== PP_2037 (Aldolase, putative) in Pseudomonas putida [Q88L98] ==

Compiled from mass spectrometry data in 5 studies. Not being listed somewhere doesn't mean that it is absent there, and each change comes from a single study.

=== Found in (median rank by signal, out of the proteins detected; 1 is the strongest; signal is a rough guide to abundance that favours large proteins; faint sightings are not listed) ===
  cultured cells  rank 940 of 2100 (4 studies, 620 to 1400)

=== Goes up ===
  Pseudomonas putida KT2440 cells in early exponential growth; PP_3125 deletion vs wild type, both without NaF: 890× (n=3)
  Pseudomonas putida KT2440 cells; 50 uM PQQ vs DMSO, start-phase culture: 1.8× (n=4)

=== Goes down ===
  Pseudomonas putida KT2440 engineered strain 2595; 24 h vs 8 h in deepwell plates: 4× (n=3)
  Pseudomonas putida KT2440 engineered strain 2595; 48 h vs 8 h in deepwell plates: 3.7× (n=3)
  Pseudomonas putida KT2440 engineered strain 2595; 24 h vs 8 h in tubes: 6.8× (n=3)